**snrpf, Sm protein F in Danio rerio**

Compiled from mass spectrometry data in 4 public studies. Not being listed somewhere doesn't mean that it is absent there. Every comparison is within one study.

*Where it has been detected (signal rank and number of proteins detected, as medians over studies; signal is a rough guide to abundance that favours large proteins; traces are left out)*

• atrium	rank 1900 of 5300 (1 study)
• larval trunk	rank 2500 of 6800 (1 study)
• ventricle	rank 2400 of 5000 (1 study)
• PAC2 cells	rank 3300 of 6400 (1 study)
• larva	rank 3700 of 6000 (1 study)

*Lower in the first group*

• zebrafish PAC2 embryonic cell line cultured cells; day 14 (stationary phase) vs day 8 (exponential phase): 2.3× (n=4)